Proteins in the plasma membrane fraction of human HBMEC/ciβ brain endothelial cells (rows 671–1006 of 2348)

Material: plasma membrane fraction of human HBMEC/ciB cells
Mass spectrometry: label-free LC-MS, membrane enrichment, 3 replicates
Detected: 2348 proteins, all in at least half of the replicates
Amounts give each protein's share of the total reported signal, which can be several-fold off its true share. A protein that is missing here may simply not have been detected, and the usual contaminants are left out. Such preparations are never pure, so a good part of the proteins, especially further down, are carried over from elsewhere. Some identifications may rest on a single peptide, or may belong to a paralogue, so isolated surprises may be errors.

671. HNRNPD – Heterogeneous nuclear ribonucleoprotein D0; 200 ppm
672. PSMA6 – Proteasome subunit alpha type-6; 200 ppm
673. TSFM – Elongation factor Ts, mitochondrial; 200 ppm
674. COLGALT1 – Procollagen galactosyltransferase 1; 200 ppm
675. SEC63 – Translocation protein SEC63 homolog; 190 ppm
676. CAV2 – Caveolin-2; 190 ppm
677. LAMTOR3 – Ragulator complex protein LAMTOR3; 190 ppm
678. HSPG2 – Basement membrane-specific heparan sulfate proteoglycan core protein; 190 ppm
679. SUCLA2 – Succinate--CoA ligase [ADP-forming] subunit beta, mitochondrial; 190 ppm
680. SLC9A1 – Sodium/hydrogen exchanger 1; 190 ppm
681. TMED7 – Transmembrane emp24 domain-containing protein 7; 190 ppm
682. RRBP1 – Ribosome-binding protein 1; 190 ppm
683. ISG15 – Ubiquitin-like protein ISG15; 190 ppm
684. ZYX – Zyxin; 190 ppm
685. PABPC1 – Polyadenylate-binding protein 1; 190 ppm
686. STT3B – Dolichyl-diphosphooligosaccharide--protein glycosyltransferase subunit STT3B; 190 ppm
687. NDUFS2 – NADH dehydrogenase [ubiquinone] iron-sulfur protein 2, mitochondrial; 190 ppm
688. PLOD3 – Multifunctional procollagen lysine hydroxylase and glycosyltransferase LH3; 190 ppm
689. MACF1 – Microtubule-actin cross-linking factor 1, isoforms 1/2/3/4/5; 190 ppm
690. ADAM15 – Disintegrin and metalloproteinase domain-containing protein 15; 190 ppm
691. ECI1 – Enoyl-CoA delta isomerase 1, mitochondrial; 190 ppm
692. MAP4 – Microtubule-associated protein 4; 190 ppm
693. RDH11 – Retinol dehydrogenase 11; 180 ppm
694. RAB18 – Ras-related protein Rab-18; 180 ppm
695. MARCKSL1 – MARCKS-related protein; 180 ppm
696. BCAT2 – Branched-chain-amino-acid aminotransferase, mitochondrial; 180 ppm
697. CAPN1 – Calpain-1 catalytic subunit; 180 ppm
698. EEA1 – Early endosome antigen 1; 180 ppm
699. RPS26 – Small ribosomal subunit protein eS26; 180 ppm
700. CYRIB – CYFIP-related Rac1 interactor B; 180 ppm
701. HMOX2 – Heme oxygenase 2; 180 ppm
702. SYNCRIP – Heterogeneous nuclear ribonucleoprotein Q; 180 ppm
703. RPS19 – Small ribosomal subunit protein eS19; 180 ppm
704. IKBIP – Inhibitor of nuclear factor kappa-B kinase-interacting protein; 180 ppm
705. ADAM10 – Disintegrin and metalloproteinase domain-containing protein 10; 180 ppm
706. PLOD1 – Procollagen-lysine,2-oxoglutarate 5-dioxygenase 1; 180 ppm
707. TMEM30A – Cell cycle control protein 50A; 180 ppm
708. GET3 – ATPase GET3; 180 ppm
709. DHX9 – ATP-dependent RNA helicase A; 180 ppm
710. CALD1 – Caldesmon; 180 ppm
711. PTMA – Prothymosin alpha; 180 ppm
712. TXNDC12 – Thioredoxin domain-containing protein 12; 180 ppm
713. COPB1 – Coatomer subunit beta; 180 ppm
714. WDFY1 – WD repeat and FYVE domain-containing protein 1; 180 ppm
715. RPL35 – Large ribosomal subunit protein uL29; 180 ppm
716. CTTN – Src substrate cortactin; 180 ppm
717. AP1B1 – AP-1 complex subunit beta-1; 180 ppm
718. CAPNS1 – Calpain small subunit 1; 180 ppm
719. PON2 – Serum paraoxonase/arylesterase 2; 180 ppm
720. CAPZA2 – F-actin-capping protein subunit alpha-2; 180 ppm
721. CAPN5 – Calpain-5; 180 ppm
722. N/A – 40S ribosomal protein S15a; 170 ppm
723. RHOT2 – Mitochondrial Rho GTPase 2; 170 ppm
724. RARS1 – Arginine--tRNA ligase, cytoplasmic; 170 ppm
725. IPO5 – Importin-5; 170 ppm
726. RPS14 – Small ribosomal subunit protein uS11; 170 ppm
727. FAF2 – FAS-associated factor 2; 170 ppm
728. MT-ATP6 – ATP synthase F(0) complex subunit a; 170 ppm
729. PSMA4 – Proteasome subunit alpha type-4; 170 ppm
730. YWHAH – 14-3-3 protein eta; 170 ppm
731. AP1G1 – AP-1 complex subunit gamma-1; 170 ppm
732. MDH1 – Malate dehydrogenase, cytoplasmic; 170 ppm
733. PSMD6 – 26S proteasome non-ATPase regulatory subunit 6; 170 ppm
734. ARF6 – ADP-ribosylation factor 6; 170 ppm
735. IFI16 – Gamma-interferon-inducible protein 16; 170 ppm
736. SPCS3 – Signal peptidase complex subunit 3; 170 ppm
737. TMEM165 – Putative divalent cation/proton antiporter TMEM165; 170 ppm
738. SLC2A3 – Solute carrier family 2, facilitated glucose transporter member 3; 170 ppm
739. TAP1 – Antigen peptide transporter 1; 170 ppm
740. RPL29 – Large ribosomal subunit protein eL29; 170 ppm
741. ASPH – Aspartyl/asparaginyl beta-hydroxylase; 170 ppm
742. PPT1 – Palmitoyl-protein thioesterase 1; 170 ppm
743. PLXNB2 – Plexin-B2; 170 ppm
744. GLRX5 – Glutaredoxin-related protein 5, mitochondrial; 170 ppm
745. SEC23A – Protein transport protein Sec23A; 170 ppm
746. NDUFA9 – NADH dehydrogenase [ubiquinone] 1 alpha subcomplex subunit 9, mitochondrial; 170 ppm
747. CDK1 – Cyclin-dependent kinase 1; 170 ppm
748. HSPH1 – Heat shock protein 105 kDa; 170 ppm
749. MGST1 – Microsomal glutathione S-transferase 1; 160 ppm
750. PSMD13 – 26S proteasome non-ATPase regulatory subunit 13; 160 ppm
751. PLD1 – Phospholipase D1; 160 ppm
752. UQCRB – Cytochrome b-c1 complex subunit 7; 160 ppm
753. TUBA1A – Tubulin alpha-1A chain; 160 ppm
754. NDUFA13 – NADH dehydrogenase [ubiquinone] 1 alpha subcomplex subunit 13; 160 ppm
755. ERAP2 – Endoplasmic reticulum aminopeptidase 2; 160 ppm
756. VAMP7 – Vesicle-associated membrane protein 7; 160 ppm
757. RPL23 – Large ribosomal subunit protein uL14; 160 ppm
758. WARS1 – Tryptophan--tRNA ligase, cytoplasmic; 160 ppm
759. RPL24 – Large ribosomal subunit protein eL24; 160 ppm
760. MTDH – Protein LYRIC; 160 ppm
761. KHSRP – Far upstream element-binding protein 2; 160 ppm
762. DNAJC11 – DnaJ homolog subfamily C member 11; 160 ppm
763. CYB5R1 – NADH-cytochrome b5 reductase 1; 160 ppm
764. PSMB2 – Proteasome subunit beta type-2; 160 ppm
765. RPL28 – Large ribosomal subunit protein eL28; 160 ppm
766. ILF2 – Interleukin enhancer-binding factor 2; 160 ppm
767. RPL26 – Large ribosomal subunit protein uL24; 160 ppm
768. ILF3 – Interleukin enhancer-binding factor 3; 160 ppm
769. FKBP10 – Peptidyl-prolyl cis-trans isomerase FKBP10; 160 ppm
770. TACO1 – Translational activator of cytochrome c oxidase 1; 160 ppm
771. ARL1 – ADP-ribosylation factor-like protein 1; 160 ppm
772. PLIN3 – Perilipin-3; 150 ppm
773. GRN – Progranulin; 150 ppm
774. PSMC2 – 26S proteasome regulatory subunit 7; 150 ppm
775. DTX3L – E3 ubiquitin-protein ligase DTX3L; 150 ppm
776. HYAL2 – Hyaluronidase-2; 150 ppm
777. TMEM33 – Transmembrane protein 33; 150 ppm
778. PSMA3 – Proteasome subunit alpha type-3; 150 ppm
779. CDC37 – Hsp90 co-chaperone Cdc37; 150 ppm
780. PLD3 – 5'-3' exonuclease PLD3; 150 ppm
781. ITPR3 – Inositol 1,4,5-trisphosphate-gated calcium channel ITPR3; 150 ppm
782. TMCO1 – Calcium load-activated calcium channel; 150 ppm
783. PRCP – Lysosomal Pro-X carboxypeptidase; 150 ppm
784. GALNT2 – Polypeptide N-acetylgalactosaminyltransferase 2; 150 ppm
785. DDAH2 – Putative hydrolase DDAH2; 150 ppm
786. NUCB2 – Nucleobindin-2; 150 ppm
787. CYC1 – Cytochrome c1, heme protein, mitochondrial; 150 ppm
788. EIF4H – Eukaryotic translation initiation factor 4H; 150 ppm
789. DAP3 – Small ribosomal subunit protein mS29; 150 ppm
790. RAB13 – Ras-related protein Rab-13; 150 ppm
791. KTN1 – Kinectin; 150 ppm
792. FKBP1A – Peptidyl-prolyl cis-trans isomerase FKBP1A; 150 ppm
793. DIABLO – Diablo IAP-binding mitochondrial protein; 150 ppm
794. SPNS1 – Protein spinster homolog 1; 150 ppm
795. PMPCA – Mitochondrial-processing peptidase subunit alpha; 150 ppm
796. NDUFB10 – NADH dehydrogenase [ubiquinone] 1 beta subcomplex subunit 10; 150 ppm
797. ARPC3 – Actin-related protein 2/3 complex subunit 3; 150 ppm
798. PDPR – Pyruvate dehydrogenase phosphatase regulatory subunit, mitochondrial; 150 ppm
799. SLIRP – SRA stem-loop-interacting RNA-binding protein, mitochondrial; 150 ppm
800. QARS1 – Glutamine--tRNA ligase; 150 ppm
801. AGK – Acylglycerol kinase, mitochondrial; 150 ppm
802. RPS28 – Small ribosomal subunit protein eS28; 150 ppm
803. NCLN – BOS complex subunit NCLN; 150 ppm
804. CNTNAP1 – Contactin-associated protein 1; 150 ppm
805. CYB5A – Cytochrome b5; 140 ppm
806. ACP2 – Lysosomal acid phosphatase; 140 ppm
807. USP14 – Ubiquitin carboxyl-terminal hydrolase 14; 140 ppm
808. RUVBL2 – RuvB-like 2; 140 ppm
809. ACADM – Medium-chain specific acyl-CoA dehydrogenase, mitochondrial; 140 ppm
810. ATP6V1C1 – V-type proton ATPase subunit C 1; 140 ppm
811. RCN2 – Reticulocalbin-2; 140 ppm
812. SCRIB – Protein scribble homolog; 140 ppm
813. LAMC1 – Laminin subunit gamma-1; 140 ppm
814. PARK7 – Parkinson disease protein 7; 140 ppm
815. ERBIN – Erbin; 140 ppm
816. RPL21 – Large ribosomal subunit protein eL21; 140 ppm
817. RPL34 – Large ribosomal subunit protein eL34; 140 ppm
818. MARS1 – Methionine--tRNA ligase, cytoplasmic; 140 ppm
819. MAPRE1 – Microtubule-associated protein RP/EB family member 1; 140 ppm
820. SCAMP4 – Secretory carrier-associated membrane protein 4; 140 ppm
821. RPS24 – Small ribosomal subunit protein eS24; 140 ppm
822. FAM162A – Protein FAM162A; 140 ppm
823. SCFD1 – Sec1 family domain-containing protein 1; 140 ppm
824. VAPB – Vesicle-associated membrane protein-associated protein B/C; 140 ppm
825. STIM1 – Stromal interaction molecule 1; 140 ppm
826. DDX1 – ATP-dependent RNA helicase DDX1; 140 ppm
827. TSN – Translin; 140 ppm
828. S100A16 – Protein S100-A16; 140 ppm
829. PBXIP1 – Pre-B-cell leukemia transcription factor-interacting protein 1; 140 ppm
830. GPX8 – Probable glutathione peroxidase 8; 140 ppm
831. TIMM13 – Mitochondrial import inner membrane translocase subunit Tim13; 140 ppm
832. RNH1 – Ribonuclease inhibitor; 140 ppm
833. UBE2N – Ubiquitin-conjugating enzyme E2 N; 140 ppm
834. DAG1 – Dystroglycan 1; 130 ppm
835. KRT18 – Keratin, type I cytoskeletal 18; 130 ppm
836. ATP5PF – ATP synthase peripheral stalk subunit F6, mitochondrial; 130 ppm
837. PIEZO1 – Piezo-type mechanosensitive ion channel component 1; 130 ppm
838. ARL6IP5 – PRA1 family protein 3; 130 ppm
839. CTSS – Cathepsin S; 130 ppm
840. HEXA – Beta-hexosaminidase subunit alpha; 130 ppm
841. HIBADH – 3-hydroxyisobutyrate dehydrogenase, mitochondrial; 130 ppm
842. RPL38 – Large ribosomal subunit protein eL38; 130 ppm
843. RAB8B – Ras-related protein Rab-8B; 130 ppm
844. HP1BP3 – Heterochromatin protein 1-binding protein 3; 130 ppm
845. CDH2 – Cadherin-2; 130 ppm
846. RPS21 – Small ribosomal subunit protein eS21; 130 ppm
847. PTRH2 – Peptidyl-tRNA hydrolase 2, mitochondrial; 130 ppm
848. EIF4G1 – Eukaryotic translation initiation factor 4 gamma 1; 130 ppm
849. ACOT7 – Cytosolic acyl coenzyme A thioester hydrolase; 130 ppm
850. GGH – Gamma-glutamyl hydrolase; 130 ppm
851. CISD1 – CDGSH iron-sulfur domain-containing protein 1; 130 ppm
852. PARP14 – Protein mono-ADP-ribosyltransferase PARP14; 130 ppm
853. COX20 – Cytochrome c oxidase assembly protein COX20, mitochondrial; 130 ppm
854. PCBP1 – Poly(rC)-binding protein 1; 130 ppm
855. SLC35B2 – Adenosine 3'-phospho 5'-phosphosulfate transporter 1; 130 ppm
856. RHOA – Transforming protein RhoA; 130 ppm
857. SAR1A – Small COPII coat GTPase SAR1A; 130 ppm
858. YBX1 – Y-box-binding protein 1; 130 ppm
859. ALDH1B1 – Aldehyde dehydrogenase X, mitochondrial; 130 ppm
860. AKR1B1 – Aldo-keto reductase family 1 member B1; 120 ppm
861. RAB5A – Ras-related protein Rab-5A; 120 ppm
862. H1-10 – Histone H1.10; 120 ppm
863. ATP6V1G1 – V-type proton ATPase subunit G 1; 120 ppm
864. DNASE1L1 – Deoxyribonuclease-1-like 1; 120 ppm
865. SACM1L – Phosphatidylinositol-3-phosphatase SAC1; 120 ppm
866. RASIP1 – Ras-interacting protein 1; 120 ppm
867. ATP6V1H – V-type proton ATPase subunit H; 120 ppm
868. HADH – Hydroxyacyl-coenzyme A dehydrogenase, mitochondrial; 120 ppm
869. NDUFV1 – NADH dehydrogenase [ubiquinone] flavoprotein 1, mitochondrial; 120 ppm
870. RAB8A – Ras-related protein Rab-8A; 120 ppm
871. EIF3B – Eukaryotic translation initiation factor 3 subunit B; 120 ppm
872. RHOC – Rho-related GTP-binding protein RhoC; 120 ppm
873. MIX23 – Protein MIX23; 120 ppm
874. PLAUR – Urokinase plasminogen activator surface receptor; 120 ppm
875. CAPN2 – Calpain-2 catalytic subunit; 120 ppm
876. FTL – Ferritin light chain; 120 ppm
877. PROCR – Endothelial protein C receptor; 120 ppm
878. MRPL19 – Large ribosomal subunit protein bL19m; 120 ppm
879. CCDC47 – PAT complex subunit CCDC47; 120 ppm
880. IDH3G – Isocitrate dehydrogenase [NAD] subunit gamma, mitochondrial; 120 ppm
881. LAMTOR5 – Ragulator complex protein LAMTOR5; 120 ppm
882. RALB – Ras-related protein Ral-B; 120 ppm
883. PSMD12 – 26S proteasome non-ATPase regulatory subunit 12; 120 ppm
884. LASP1 – LIM and SH3 domain protein 1; 120 ppm
885. MICOS13 – MICOS complex subunit MIC13; 120 ppm
886. ATP6AP2 – Renin receptor; 120 ppm
887. CTSZ – Cathepsin Z; 120 ppm
888. ARPC5 – Actin-related protein 2/3 complex subunit 5; 120 ppm
889. ANO6 – Anoctamin-6; 120 ppm
890. TSPAN6 – Tetraspanin-6; 120 ppm
891. GSTK1 – Glutathione S-transferase kappa 1; 120 ppm
892. LIMA1 – LIM domain and actin-binding protein 1; 120 ppm
893. BPNT2 – Golgi-resident adenosine 3',5'-bisphosphate 3'-phosphatase; 120 ppm
894. TRIM25 – E3 ubiquitin/ISG15 ligase TRIM25; 120 ppm
895. TMTC3 – Protein O-mannosyl-transferase TMTC3; 120 ppm
896. MMUT – Methylmalonyl-CoA mutase, mitochondrial; 110 ppm
897. RAB1B – Ras-related protein Rab-1B; 110 ppm
898. LRP1 – Prolow-density lipoprotein receptor-related protein 1; 110 ppm
899. RANBP1 – Ran-specific GTPase-activating protein; 110 ppm
900. PSMB5 – Proteasome subunit beta type-5; 110 ppm
901. SEC61G – Protein transport protein Sec61 subunit gamma; 110 ppm
902. RAC2 – Ras-related C3 botulinum toxin substrate 2; 110 ppm
903. VAMP5 – Vesicle-associated membrane protein 5; 110 ppm
904. GMPS – GMP synthase [glutamine-hydrolyzing]; 110 ppm
905. SPTLC1 – Serine palmitoyltransferase 1; 110 ppm
906. PPP1CA – Serine/threonine-protein phosphatase PP1-alpha catalytic subunit; 110 ppm
907. STX4 – Syntaxin-4; 110 ppm
908. ECSCR – Endothelial cell-specific chemotaxis regulator; 110 ppm
909. TMEM205 – Transmembrane protein 205; 110 ppm
910. CYCS – Cytochrome c; 110 ppm
911. TMEM192 – Transmembrane protein 192; 110 ppm
912. RUVBL1 – RuvB-like 1; 110 ppm
913. TMEM106B – Transmembrane protein 106B; 110 ppm
914. TRMT10C – tRNA methyltransferase 10 homolog C; 110 ppm
915. CD82 – CD82 antigen; 110 ppm
916. AP1M1 – AP-1 complex subunit mu-1; 110 ppm
917. CUTA – Protein CutA; 110 ppm
918. PVR – Poliovirus receptor; 110 ppm
919. NDUFV2 – NADH dehydrogenase [ubiquinone] flavoprotein 2, mitochondrial; 110 ppm
920. CLTB – Clathrin light chain B; 110 ppm
921. COX6C – Cytochrome c oxidase subunit 6C; 110 ppm
922. SYNGR2 – Synaptogyrin-2; 110 ppm
923. CLPB – Mitochondrial disaggregase; 110 ppm
924. LAMTOR2 – Ragulator complex protein LAMTOR2; 110 ppm
925. PMPCB – Mitochondrial-processing peptidase subunit beta; 110 ppm
926. ATP6V1F – V-type proton ATPase subunit F; 110 ppm
927. GLIPR1 – Glioma pathogenesis-related protein 1; 110 ppm
928. CSTB – Cystatin-B; 110 ppm
929. MCCC2 – Methylcrotonoyl-CoA carboxylase beta chain, mitochondrial; 110 ppm
930. PSME2 – Proteasome activator complex subunit 2; 110 ppm
931. PCNA – Proliferating cell nuclear antigen; 110 ppm
932. EIF3F – Eukaryotic translation initiation factor 3 subunit F; 110 ppm
933. GLMP – Glycosylated lysosomal membrane protein; 110 ppm
934. CRAT – Carnitine O-acetyltransferase; 110 ppm
935. FEN1 – Flap endonuclease 1; 110 ppm
936. MRPL11 – Large ribosomal subunit protein uL11m; 110 ppm
937. TERT – Telomerase reverse transcriptase; 110 ppm
938. AARS1 – Alanine--tRNA ligase, cytoplasmic; 110 ppm
939. PTPRF – Receptor-type tyrosine-protein phosphatase F; 110 ppm
940. TFAM – Transcription factor A, mitochondrial; 110 ppm
941. POR – NADPH--cytochrome P450 reductase; 110 ppm
942. FIS1 – Mitochondrial fission 1 protein; 100 ppm
943. OXCT1 – Succinyl-CoA:3-ketoacid coenzyme A transferase 1, mitochondrial; 100 ppm
944. PGAM5 – Serine/threonine-protein phosphatase PGAM5, mitochondrial; 100 ppm
945. TMEM126A – Transmembrane protein 126A; 100 ppm
946. DHCR7 – 7-dehydrocholesterol reductase; 100 ppm
947. PTGES2 – Prostaglandin E synthase 2; 100 ppm
948. UQCRH – Cytochrome b-c1 complex subunit 6, mitochondrial; 100 ppm
949. NACA – Nascent polypeptide-associated complex subunit alpha, muscle-specific form; 100 ppm
950. PLSCR4 – Phospholipid scramblase 4; 100 ppm
951. PALM2AKAP2 – PALM2-AKAP2 fusion protein; 100 ppm
952. WASF2 – Actin-binding protein WASF2; 100 ppm
953. ALDH9A1 – 4-trimethylaminobutyraldehyde dehydrogenase; 100 ppm
954. PSMA1 – Proteasome subunit alpha type-1; 100 ppm
955. PSMC1 – 26S proteasome regulatory subunit 4; 100 ppm
956. SSR3 – Translocon-associated protein subunit gamma; 100 ppm
957. SPCS1 – Signal peptidase complex subunit 1; 100 ppm
958. NDUFS7 – NADH dehydrogenase [ubiquinone] iron-sulfur protein 7, mitochondrial; 100 ppm
959. PLSCR1 – Phospholipid scramblase 1; 100 ppm
960. CPOX – Oxygen-dependent coproporphyrinogen-III oxidase, mitochondrial; 100 ppm
961. CAVIN3 – Caveolae-associated protein 3; 100 ppm
962. TRIM28 – Transcription intermediary factor 1-beta; 100 ppm
963. EFNB1 – Ephrin-B1; 100 ppm
964. YARS1 – Tyrosine--tRNA ligase, cytoplasmic; 100 ppm
965. PSMD14 – 26S proteasome non-ATPase regulatory subunit 14; 100 ppm
966. PPP2CA – Serine/threonine-protein phosphatase 2A catalytic subunit alpha isoform; 100 ppm
967. MTX1 – Metaxin-1; 100 ppm
968. TMBIM1 – Protein lifeguard 3; 100 ppm
969. TMOD3 – Tropomodulin-3; 100 ppm
970. NUDC – Nuclear migration protein nudC; 100 ppm
971. TM9SF4 – Transmembrane 9 superfamily member 4; 100 ppm
972. APEX1 – DNA repair nuclease/redox regulator APEX1; 100 ppm
973. RER1 – Protein RER1; 100 ppm
974. JAK1 – Tyrosine-protein kinase JAK1; 99 ppm
975. GNG5 – Guanine nucleotide-binding protein G(I)/G(S)/G(O) subunit gamma-5; 99 ppm
976. TMED9 – Transmembrane emp24 domain-containing protein 9; 99 ppm
977. VPS45 – Vacuolar protein sorting-associated protein 45; 98 ppm
978. MACROD1 – ADP-ribose glycohydrolase MACROD1; 98 ppm
979. MRPL4 – Large ribosomal subunit protein uL4m; 98 ppm
980. G6PD – Glucose-6-phosphate 1-dehydrogenase; 98 ppm
981. MRPL39 – Large ribosomal subunit protein mL39; 98 ppm
982. PSMB6 – Proteasome subunit beta type-6; 98 ppm
983. PTPN1 – Tyrosine-protein phosphatase non-receptor type 1; 98 ppm
984. HNRNPH1 – Heterogeneous nuclear ribonucleoprotein H; 97 ppm
985. TRAM1 – Translocating chain-associated membrane protein 1; 97 ppm
986. HIGD1A – HIG1 domain family member 1A, mitochondrial; 97 ppm
987. PSMB7 – Proteasome subunit beta type-7; 97 ppm
988. VTA1 – Vacuolar protein sorting-associated protein VTA1 homolog; 97 ppm
989. PTGFRN – Prostaglandin F2 receptor negative regulator; 97 ppm
990. OSTC – Oligosaccharyltransferase complex subunit OSTC; 97 ppm
991. NAPG – Gamma-soluble NSF attachment protein; 97 ppm
992. EIF2S2 – Eukaryotic translation initiation factor 2 subunit 2; 96 ppm
993. SERPINE1 – Plasminogen activator inhibitor 1; 96 ppm
994. EIF2AK2 – Interferon-induced, double-stranded RNA-activated protein kinase; 96 ppm
995. POLDIP2 – Polymerase delta-interacting protein 2; 96 ppm
996. SKP1 – S-phase kinase-associated protein 1; 96 ppm
997. CCN2 – CCN family member 2; 95 ppm
998. TIMM9 – Mitochondrial import inner membrane translocase subunit Tim9; 95 ppm
999. NDUFAF3 – NADH dehydrogenase [ubiquinone] 1 alpha subcomplex assembly factor 3; 95 ppm
1000. SH3BGRL3 – SH3 domain-binding glutamic acid-rich-like protein 3; 95 ppm
1001. PTK7 – Inactive tyrosine-protein kinase 7; 95 ppm
1002. PRNP – Major prion protein; 94 ppm
1003. NIBAN1 – Protein Niban 1; 94 ppm
1004. KPNA2 – Importin subunit alpha-1; 94 ppm
1005. PSMD7 – 26S proteasome non-ATPase regulatory subunit 7; 93 ppm
1006. ABCD3 – ATP-binding cassette sub-family D member 3; 93 ppm